== Bacteroides thetaiotaomicron BT_3860 (Concanavalin A-like lectin/glucanase) [Q8A111] ==

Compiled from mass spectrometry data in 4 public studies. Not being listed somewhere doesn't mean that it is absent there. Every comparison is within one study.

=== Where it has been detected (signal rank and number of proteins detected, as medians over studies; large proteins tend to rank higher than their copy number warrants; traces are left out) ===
* cultured cells; rank 1200 of 2200 (1 study)

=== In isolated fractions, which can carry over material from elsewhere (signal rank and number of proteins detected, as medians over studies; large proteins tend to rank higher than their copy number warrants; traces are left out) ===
* cultured cells, outer membrane vesicles; rank 110 of 760 (1 study)

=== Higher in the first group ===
* Bacteroides thetaiotaomicron VPI-5482 cultures in minimal medium; yeast protein vs glucose as sole carbon source: quantified only in Yeast protein (n=3)
* Bacteroides thetaiotaomicron grown anaerobically in mGAM medium; co-culture with Agathobacter rectalis vs mono-culture: 1.5× (n=4)

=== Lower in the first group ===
* Bacteroides thetaiotaomicron VPI-5482 cultures in minimal medium; egg-white protein vs yeast protein as sole carbon source: quantified only in Yeast protein (n=4)
* outer membrane vesicles from cultures of Bacteroides thetaiotaomicron VPI-5482; glucose-6-phosphate dehydrogenase (BT1221) deletion vs wild type: 4.3× (n=5)
* whole cells of Bacteroides thetaiotaomicron VPI-5482; rokA (glucokinase) deletion vs wild type: 2× (n=5)